## PP_3087 – Excinuclease ABC, A subunit, putative, Pseudomonas putida

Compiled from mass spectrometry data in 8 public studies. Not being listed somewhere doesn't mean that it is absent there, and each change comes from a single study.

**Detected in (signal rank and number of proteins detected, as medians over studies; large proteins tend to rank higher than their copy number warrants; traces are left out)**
cultured cells: #1200 of 1800 (3 studies, 1000 to 2200)

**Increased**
fleQ deletion vs parent strain [engineered Pseudomonas putida KT2440 strain 2162 cells]: 3.8× (n=4)
24 h vs 8 h in deepwell plates [Pseudomonas putida KT2440 engineered strain 2595]: 11× (n=3)
48 h vs 8 h in deepwell plates [Pseudomonas putida KT2440 engineered strain 2595]: 4.6× (n=3)

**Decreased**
L-malate added to D-alanine vs D-alanine alone [engineered Pseudomonas putida KT2440 strain grown in M9 minimal medium]: 2.3× (n=3)
CRISPRi PP_0813+PP_0814+PP_0815 vs control strain [Pseudomonas putida KT2440 CRISPRi strains engineered for isoprenol production]: 3.5× (n=3)
CRISPRi array targeting PP_0368, PP_0528, PP_0751, PP_0815 vs control strain [Pseudomonas putida KT2440 engineered strains for isoprenol production]: 9× (n=3)
acetate-evolved clone vs parental strain, both grown in 100 mM acetate [genome-reduced Pseudomonas putida KT2440 SEM1.4 cells grown on acetate minimal medium]: quantified only in Parental (n=4)
gacA E197K and fabB L77P double mutant vs parental strain, both grown in 100 mM acetate [genome-reduced Pseudomonas putida KT2440 SEM1.4 cells grown on acetate minimal medium]: quantified only in Parental (n=4)